**Trypanosoma cruzi TCDM_00420 Protein transport protein Sec13 [V5BBN7]**

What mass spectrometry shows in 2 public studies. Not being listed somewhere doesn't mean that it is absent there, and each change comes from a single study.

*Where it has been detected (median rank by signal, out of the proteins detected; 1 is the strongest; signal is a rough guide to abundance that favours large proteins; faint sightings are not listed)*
cultured cells [rank 720 of 3700 (1 study)]
cultured cells (Trypanosoma cruzi with Rattus norvegicus) [rank 1900 of 3100 (1 study)]

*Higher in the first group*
metacyclic trypomastigotes vs epimastigotes [Trypanosoma cruzi Sylvio X10 metacyclic trypomastigotes purified from culture vs Trypanosoma cruzi Sylvio X10 epimastigotes from axenic culture]: 1.6x (n=4)
amastigotes vs epimastigotes [Trypanosoma cruzi Sylvio X10 amastigotes purified from infected H9-C2 cardiomyocyte cultures vs Trypanosoma cruzi Sylvio X10 epimastigotes from axenic culture]: 3.7x (n=4)
cell-derived trypomastigotes vs epimastigotes [Trypanosoma cruzi Sylvio X10 cell culture-derived trypomastigotes from infected H9-C2 cardiomyocyte cultures vs Trypanosoma cruzi Sylvio X10 epimastigotes from axenic culture]: 1.7x (n=4)